== PC O-20:4_18:0 ==

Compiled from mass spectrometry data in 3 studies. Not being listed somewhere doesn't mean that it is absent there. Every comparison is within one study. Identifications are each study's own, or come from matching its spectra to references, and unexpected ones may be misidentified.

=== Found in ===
- A375 cells (Homo sapiens) [1 study]
- mPDAC1 cells (Mus musculus) [1 study]
- pancreatic cancer cells (Mus musculus) [1 study]
- bone marrow-derived macrophages (Mus musculus) [1 study]